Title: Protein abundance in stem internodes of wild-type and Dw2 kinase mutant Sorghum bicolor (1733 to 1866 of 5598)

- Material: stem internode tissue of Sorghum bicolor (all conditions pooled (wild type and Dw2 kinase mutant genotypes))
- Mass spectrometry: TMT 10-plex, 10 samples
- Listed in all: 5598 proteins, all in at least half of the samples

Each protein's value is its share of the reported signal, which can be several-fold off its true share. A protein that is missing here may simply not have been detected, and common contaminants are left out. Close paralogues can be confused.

- Arabidopsis Aldolase-type TIM barrel family protein Rice hydroxyacid oxidase 1, putative, expressed (Sobic.002G374700.1) [140 ppm]
- Arabidopsis Rice emp24/gp25L/p24 family protein, putative, expressed (Sobic.009G094300.2) [140 ppm]
- Arabidopsis DNAJ heat shock family protein Rice dnaJ domain containing protein, expressed (Sobic.009G231400.1) [140 ppm]
- Arabidopsis ribose-5-phosphate isomerase 2 Rice ribose-5-phosphate isomerase A, putative, expressed (Sobic.005G033000.2) [140 ppm]
- Arabidopsis Rice expressed protein (Sobic.004G129600.1) [140 ppm]
- Arabidopsis S-adenosyl-L-methionine-dependent methyltransferases superfamily protein Rice dehydration response related protein, putative, expressed (Sobic.001G281300.5) [140 ppm]
- Arabidopsis dicarboxylate diiron protein, putative (Crd1) Rice magnesium-protoporphyrin IX monomethyl ester cyclase,chloroplast precursor, putative, expressed (Sobic.003G132100.1) [140 ppm]
- Arabidopsis secretory carrier 3 Rice secretory carrier-associated membrane protein, putative, expressed (Sobic.009G189200.1) [140 ppm]
- Arabidopsis nuclear RNA polymerase D2A Rice DNA-directed RNA polymerase subunit, putative, expressed (Sobic.006G236000.2) [140 ppm]
- Arabidopsis spliceosomal protein U1A Rice ATKINESIN-13A/KINESIN-13A, putative, expressed (Sobic.009G050100.1) [140 ppm]
- Arabidopsis Rice selenoprotein O, putative, expressed (Sobic.010G132600.2) [140 ppm]
- Arabidopsis glucuronokinase G Rice GHMP kinases ATP-binding protein, putative, expressed (Sobic.008G000400.1) [140 ppm]
- Arabidopsis Plant stearoyl-acyl-carrier-protein desaturase family protein Rice acyl-desaturase, chloroplast precursor, putative, expressed (Sobic.003G404000.1) [140 ppm]
- Arabidopsis disproportionating enzyme Rice 4-alpha-glucanotransferase, chloroplast precursor, putative, expressed (Sobic.002G383700.1) [140 ppm]
- Arabidopsis Glutaredoxin family protein Rice OsGrx_C4 - glutaredoxin subgroup I, expressed (Sobic.010G216200.1) [140 ppm]
- Arabidopsis 26S proteasome, regulatory subunit Rpn7 (Sobic.006G126000.1) [140 ppm]
- Arabidopsis Rice seed specific protein Bn15D1B, putative, expressed (Sobic.006G201400.1) [140 ppm]
- Arabidopsis oxoprolinase 1 Rice 5-oxoprolinase, putative, expressed (Sobic.001G322700.1) [140 ppm]
- Arabidopsis Ribosomal protein L2 family Rice 60S ribosomal protein L8, putative, expressed (Sobic.010G250000.1) [140 ppm]
- Arabidopsis NAD(P)-linked oxidoreductase superfamily protein Rice oxidoreductase, aldo/keto reductase family protein, putative, expressed (Sobic.009G161100.1) [140 ppm]
- Arabidopsis IQ-domain 28 Rice IQ calmodulin-binding motif family protein, putative, expressed (Sobic.003G277200.2) [140 ppm]
- Arabidopsis evolutionarily conserved C-terminal region 5 Rice ECT5, putative, expressed (Sobic.007G172700.2) [140 ppm]
- Arabidopsis Chaperone DnaJ-domain superfamily protein Rice dnaJ domain containing protein, expressed (Sobic.008G123500.1) [140 ppm]
- Arabidopsis ubiquitin activating enzyme 2 Rice ubiquitin-activating enzyme, putative, expressed (Sobic.002G428800.1) [140 ppm]
- Arabidopsis xanthine dehydrogenase 1 Rice aldehyde oxidase, putative, expressed (Sobic.001G325200.2) [140 ppm]
- Arabidopsis Ribosomal protein S24e family protein Rice nucleotide binding protein, putative, expressed (Sobic.001G413100.1) [140 ppm]
- Sobic.001G382400.1 [140 ppm]
- Arabidopsis staurosporin and temperature sensitive 3-like b Rice oligosaccharyl transferase, putative, expressed (Sobic.006G265600.1) [140 ppm]
- Arabidopsis Calcium-dependent lipid-binding (CaLB domain) family protein Rice C2 domain containing protein, putative, expressed (Sobic.002G355500.8) [140 ppm]
- Arabidopsis Rice expressed protein (Sobic.003G054100.1) [140 ppm]
- Arabidopsis CBS domain-containing protein with a domain of unknown function (DUF21) Rice CBS domain containing protein, expressed (Sobic.009G128500.1) [140 ppm]
- Arabidopsis Inosine triphosphate pyrophosphatase family protein Rice inosine triphosphate pyrophosphatase, putative, expressed (Sobic.001G230200.1) [140 ppm]
- Arabidopsis Cytokine-induced anti-apoptosis inhibitor 1, Fe-S biogenesis Rice GA18008-PA, putative, expressed (Sobic.006G264300.3) [140 ppm]
- Arabidopsis Double Clp-N motif protein Rice ATP-dependent Clp protease ATP-binding subunit, putative, expressed (Sobic.001G437200.2) [140 ppm]
- Arabidopsis RNA-binding (RRM/RBD/RNP motifs) family protein Rice RNA recognition motif containing protein, putative, expressed (Sobic.010G088000.1) [140 ppm]
- Arabidopsis P-loop containing nucleoside triphosphate hydrolases superfamily protein Rice ATKINESIN-13A/KINESIN-13A, putative, expressed (Sobic.003G159700.1) [140 ppm]
- Arabidopsis Rice oxidoreductase/ transition metal ion binding protein, putative, expressed (Sobic.001G000800.1) [140 ppm]
- Arabidopsis F1F0-ATPase inhibitor protein, putative Rice expressed protein (Sobic.007G168400.1) [140 ppm]
- Arabidopsis Adaptin ear-binding coat-associated protein 1 NECAP-1 Rice adaptin ear-binding coat-associated protein 2, putative, expressed (Sobic.003G219500.1) [140 ppm]
- Arabidopsis Ribosomal protein L7Ae/L30e/S12e/Gadd45 family protein Rice ribosomal protein L7Ae, putative, expressed (Sobic.001G513500.1) [140 ppm]
- Arabidopsis Dihydrodipicolinate reductase, bacterial/plant Rice dihydrodipicolinate reductase, putative, expressed (Sobic.007G171200.1) [140 ppm]
- Arabidopsis exportin 1A Rice (Sobic.002G114900.1) [130 ppm]
- Arabidopsis Protein kinase superfamily protein Rice CAMK_CAMK_like.41 - CAMK includes calcium/calmodulin depedent protein kinases, expressed (Sobic.001G294400.1) [130 ppm]
- Arabidopsis copper ion binding Rice expressed protein (Sobic.009G001900.1) [130 ppm]
- Arabidopsis RAB GTPase homolog G3A Rice ras-related protein, putative, expressed (Sobic.003G276100.2) [130 ppm]
- Arabidopsis DNA-binding HORMA family protein Rice mitotic spindle checkpoint protein MAD2, putative, expressed (Sobic.006G126700.1) [130 ppm]
- Arabidopsis histidine-containing phosphotransmitter 1 Rice histidine-containing phosphotransfer protein, putative, expressed (Sobic.007G170900.5) [130 ppm]
- Arabidopsis Trimeric LpxA-like enzyme Rice translation initiation factor eIF-2B subunit epsilon, putative, expressed (Sobic.004G340400.1) [130 ppm]
- Arabidopsis S-formylglutathione hydrolase Rice S-formylglutathione hydrolase, putative, expressed (Sobic.003G420900.1) [130 ppm]
- Arabidopsis Ribosomal protein S21e Rice 40S ribosomal protein S21, putative, expressed (Sobic.001G374700.2) [130 ppm]
- Arabidopsis root FNR 2 Rice ferredoxin--NADP reductase, chloroplast precursor, putative, expressed (Sobic.002G033400.2) [130 ppm]
- Arabidopsis S-methyl-5-thioribose kinase Rice methylthioribose kinase, putative, expressed (Sobic.006G259700.1) [130 ppm]
- Arabidopsis photosystem II subunit P-1 Rice PsbP, putative, expressed (Sobic.002G030200.1) [130 ppm]
- Arabidopsis HSP20-like chaperones superfamily protein Rice hsp20/alpha crystallin family protein, putative, expressed (Sobic.001G426000.1) [130 ppm]
- Arabidopsis alanine aminotransferase 2 Rice aminotransferase, classes I and II, domain containing protein, expressed (Sobic.002G375800.1) [130 ppm]
- Arabidopsis Pectin lyase-like superfamily protein Rice QRT3, putative, expressed (Sobic.006G212400.1) [130 ppm]
- Arabidopsis ARM repeat superfamily protein Rice HEAT repeat family protein, putative, expressed (Sobic.001G451400.1) [130 ppm]
- Arabidopsis actin 7 Rice actin, putative, expressed (Sobic.005G047100.1) [130 ppm]
- Arabidopsis SART-1 family Rice SART-1 family protein, putative, expressed (Sobic.002G388500.2) [130 ppm]
- Arabidopsis NADH-ubiquinone oxidoreductase-related Rice NADH dehydrogenase iron-sulfur protein 4, mitochondrial precursor, putative, expressed (Sobic.002G356400.1) [130 ppm]
- Arabidopsis NAD(P)-linked oxidoreductase superfamily protein Rice oxidoreductase, aldo/keto reductase family protein, putative, expressed (Sobic.008G097000.1) [130 ppm]
- Arabidopsis ubiquitin-specific protease 24 Rice ubiquitin carboxyl-terminal hydrolase domain containing protein, expressed (Sobic.002G405500.3) [130 ppm]
- Arabidopsis 60S acidic ribosomal protein family Rice 60S acidic ribosomal protein, putative, expressed (Sobic.010G251600.1) [130 ppm]
- Arabidopsis Pectin lyase-like superfamily protein Rice polygalacturonase, putative, expressed (Sobic.001G525000.1) [130 ppm]
- Arabidopsis Adenine nucleotide alpha hydrolases-like superfamily protein Rice universal stress protein domain containing protein, putative, expressed (Sobic.003G319000.1) [130 ppm]
- Arabidopsis Disease resistance-responsive (dirigent-like protein) family protein Rice dirigent, putative, expressed (Sobic.002G005300.1) [130 ppm]
- Sobic.010G261000.1 [130 ppm]
- Arabidopsis Peroxidase superfamily protein Rice peroxidase precursor, putative, expressed (Sobic.001G189000.1) [130 ppm]
- Arabidopsis Rice expressed protein (Sobic.007G117400.1) [130 ppm]
- Arabidopsis Small nuclear ribonucleoprotein family protein Rice LSM domain containing protein, expressed (Sobic.003G117300.2) [130 ppm]
- Arabidopsis NAD(P)-binding Rossmann-fold superfamily protein Rice ThiF family domain containing protein, putative, expressed (Sobic.004G154300.1) [130 ppm]
- Arabidopsis Pseudouridine synthase family protein Rice pseudouridylate synthase, putative, expressed (Sobic.009G191500.1) [130 ppm]
- Arabidopsis hydroxycinnamoyl-CoA shikimate/quinate hydroxycinnamoyl transferase Rice transferase family protein, putative, expressed (Sobic.004G328700.1) [130 ppm]
- Arabidopsis UDP-Glycosyltransferase superfamily protein Rice sterol 3-beta-glucosyltransferase, putative, expressed (Sobic.006G012900.1) [130 ppm]
- Arabidopsis Eukaryotic initiation factor 4E protein Rice eukaryotic translation initiation factor, putative, expressed (Sobic.001G224400.1) [130 ppm]
- Arabidopsis plastid transcriptionally active 4 Rice membrane-associated 30 kDa protein, chloroplast precursor, putative, expressed (Sobic.003G387100.1) [130 ppm]
- Arabidopsis ABI3-interacting protein 3 Rice prefoldin subunit, putative, expressed (Sobic.001G162000.1) [130 ppm]
- Arabidopsis ACT domain-containing small subunit of acetolactate synthase protein Rice ACT domain containing protein, expressed (Sobic.004G210000.1) [130 ppm]
- Arabidopsis Stabilizer of iron transporter SufD / Polynucleotidyl transferase Rice PINHEAD, putative, expressed (Sobic.004G357700.5) [130 ppm]
- Arabidopsis Eukaryotic aspartyl protease family protein Rice aspartic proteinase, putative, expressed (Sobic.003G078400.1) [130 ppm]
- Arabidopsis Endomembrane protein 70 protein family Rice transmembrane 9 superfamily member, putative, expressed (Sobic.007G111300.3) [130 ppm]
- Arabidopsis AMP-dependent synthetase and ligase family protein Rice AMP-binding domain containing protein, expressed (Sobic.001G189300.1) [130 ppm]
- Arabidopsis calcium-dependent protein kinase 4 Rice CAMK_CAMK_like.43 - CAMK includes calcium/calmodulin depedent protein kinases, expressed (Sobic.005G056600.2) [130 ppm]
- Arabidopsis COP9 signalosome subunit 6A Rice COP9 signalosome complex subunit 6a, putative, expressed (Sobic.007G217400.1) [130 ppm]
- Arabidopsis histidine biosynthesis bifunctional protein (HISIE) Rice MazG nucleotide pyrophosphohydrolase domain containing protein, expressed (Sobic.008G162100.1) [130 ppm]
- Arabidopsis NAD(P)-binding Rossmann-fold superfamily protein Rice short-chain dehydrogenase/reductase, putative, expressed (Sobic.006G158700.1) [130 ppm]
- Arabidopsis mitochondrial acyl carrier protein 2 Rice acyl carrier protein, putative, expressed (Sobic.009G119900.1) [130 ppm]
- Arabidopsis Glycosyltransferase family 61 protein Rice glycosyltransferase, putative, expressed (Sobic.003G390700.2) [130 ppm]
- Arabidopsis HSP20-like chaperones superfamily protein Rice hsp20/alpha crystallin family protein, putative, expressed (Sobic.003G081900.1) [130 ppm]
- Arabidopsis TCP-1/cpn60 chaperonin family protein Rice expressed protein (Sobic.001G437801.2) [130 ppm]
- Arabidopsis STRUBBELIG-receptor family 3 Rice STRUBBELIG-RECEPTOR FAMILY 1 precursor, putative, expressed (Sobic.002G341200.1) [130 ppm]
- Arabidopsis Rice BRE, putative, expressed (Sobic.010G266500.2) [130 ppm]
- Arabidopsis Rice fiber protein Fb15, putative, expressed (Sobic.004G060500.1) [130 ppm]
- Arabidopsis Peptide-N4-(N-acetyl-beta-glucosaminyl)asparagine amidase A protein Rice peptide-N4-asparagine amidase A, putative, expressed (Sobic.009G128400.1) [130 ppm]
- Arabidopsis receptor like protein 4 Rice leucine-rich repeat family protein, putative, expressed (Sobic.002G311000.1) [130 ppm]
- Arabidopsis S-adenosyl-L-methionine-dependent methyltransferases superfamily protein Rice caffeoyl-CoA O-methyltransferase, putative, expressed (Sobic.010G052200.1) [130 ppm]
- Arabidopsis Glucose-6-phosphate/phosphate translocator-related Rice phosphate/phosphate translocator, putative, expressed (Sobic.002G159900.2) [130 ppm]
- Arabidopsis Protein kinase superfamily protein Rice protein kinase, putative, expressed (Sobic.002G262600.6) [130 ppm]
- Arabidopsis Rice expressed protein (Sobic.009G211900.2) [130 ppm]
- Arabidopsis acyl-activating enzyme 17 Rice AMP-binding enzyme, putative, expressed (Sobic.002G189400.5) [130 ppm]
- Arabidopsis Ribose 5-phosphate isomerase, type A protein Rice ribose-5-phosphate isomerase A, putative, expressed (Sobic.002G051100.2) [130 ppm]
- Arabidopsis polyribonucleotide nucleotidyltransferase, putative Rice S1 RNA binding domain containing protein, expressed (Sobic.004G215900.1) [130 ppm]
- Arabidopsis Rice BBTI13 - Bowman-Birk type bran trypsin inhibitor precursor, expressed (Sobic.003G355800.1) [130 ppm]
- Arabidopsis farnesyltransferase A Rice farnesyltransferase/geranylgeranyltransferase type-1 subunitalpha, putative, expressed (Sobic.002G262900.1) [130 ppm]
- Arabidopsis MAP kinase 4 Rice CGMC_MAPKCMGC_2_ERK.14 - CGMC includes CDA, MAPK, GSK3, and CLKC kinases, expressed (Sobic.001G315700.1) [130 ppm]
- Arabidopsis Thioredoxin superfamily protein Rice phosducin-like protein 3, putative, expressed (Sobic.003G038600.1) [130 ppm]
- Arabidopsis Rice expressed protein (Sobic.003G412300.1) [130 ppm]
- Arabidopsis alpha/beta-Hydrolases superfamily protein Rice OsPOP12 - Putative Prolyl Oligopeptidase homologue, expressed (Sobic.010G083900.1) [130 ppm]
- Arabidopsis Granulin repeat cysteine protease family protein Rice oryzain beta chain precursor, putative, expressed (Sobic.006G242000.2) [130 ppm]
- Arabidopsis RNA helicase, putative Rice regulator of nonsense transcripts 1, putative, expressed (Sobic.002G309600.1) [130 ppm]
- Arabidopsis ENTH/VHS family protein Rice ENTH domain containing protein, expressed (Sobic.004G337900.1) [130 ppm]
- Arabidopsis 4-hydroxy-3-methylbut-2-enyl diphosphate synthase Rice hydroxymethylbutenyl 4-diphosphate synthase, putative, expressed (Sobic.004G207400.1) [130 ppm]
- Arabidopsis transcription activators Rice NAP1, putative, expressed (Sobic.008G015200.2) [130 ppm]
- Arabidopsis Polynucleotidyl transferase, ribonuclease H-like superfamily protein Rice exonuclease, putative, expressed (Sobic.001G307200.2) [130 ppm]
- Arabidopsis Glucose-1-phosphate adenylyltransferase family protein Rice mannose-1-phosphate guanyltransferase, putative, expressed (Sobic.003G355200.1) [130 ppm]
- Arabidopsis metaxin-related Rice expressed protein (Sobic.010G054300.2) [130 ppm]
- Arabidopsis hexokinase 1 Rice hexokinase, putative, expressed (Sobic.003G035500.1) [130 ppm]
- Arabidopsis La protein 1 Rice RNA binding protein, putative, expressed (Sobic.006G135000.1) [130 ppm]
- Arabidopsis acyl-CoA dehydrogenase-related Rice acyl-CoA dehydrogenase family member 10, putative, expressed (Sobic.002G415900.1) [130 ppm]
- Arabidopsis ENTH/VHS family protein Rice expressed protein (Sobic.003G006300.1) [130 ppm]
- Arabidopsis alpha/beta-Hydrolases superfamily protein Rice alpha/beta hydrolase fold, putative, expressed (Sobic.002G228000.1) [130 ppm]
- Arabidopsis P-loop containing nucleoside triphosphate hydrolases superfamily protein Rice transposon protein, putative, CACTA, En/Spm sub-class, expressed (Sobic.001G119900.3) [130 ppm]
- Arabidopsis splicing factor-related Rice ZOS3-17 - C2H2 zinc finger protein, expressed (Sobic.003G258900.1) [130 ppm]
- Arabidopsis Leucine-rich repeat protein kinase family protein Rice STRUBBELIG-RECEPTOR FAMILY 3 precursor, putative, expressed (Sobic.004G060900.3) [130 ppm]
- Arabidopsis B-cell receptor-associated 31-like Rice prefoldin, putative, expressed (Sobic.004G117300.1) [130 ppm]
- Arabidopsis inter-alpha-trypsin inhibitor heavy chain-related Rice von Willebrand factor type A domain containing protein, expressed (Sobic.001G341800.1) [130 ppm]
- Arabidopsis eukaryotic translation initiation factor 3K Rice eukaryotic translation initiation factor 3 subunit K, putative, expressed (Sobic.001G481700.1) [130 ppm]
- Arabidopsis inositol-pentakisphosphate 2-kinase 1 Rice inositol 1,3,4,5,6-pentakisphosphate 2-kinase, putative, expressed (Sobic.006G251500.1) [130 ppm]
- Arabidopsis C2 calcium/lipid-binding plant phosphoribosyltransferase family protein Rice anthranilate phosphoribosyltransferase, putative, expressed (Sobic.002G303300.1) [130 ppm]
- Arabidopsis SEC12P-like 2 protein Rice WD domain, G-beta repeat domain containing protein, expressed (Sobic.005G184200.1) [130 ppm]
- Arabidopsis Rice cupin superfamily protein, putative, expressed (Sobic.007G148800.1) [130 ppm]
- Arabidopsis protein phosphatase 2A-2 Rice OsPP2Ac-1 - Phosphatase 2A isoform 1 belonging to family 1, expressed (Sobic.004G092500.1) [130 ppm]
- Arabidopsis 3beta-hydroxysteroid-dehydrogenase/decarboxylase isoform 2 Rice sterol-4-alpha-carboxylate 3-dehydrogenase, decarboxylating, putative, expressed (Sobic.001G343000.1) [130 ppm]
- Arabidopsis Protein phosphatase 2C family protein Rice protein phosphatase 2C, putative, expressed (Sobic.002G312900.1) [130 ppm]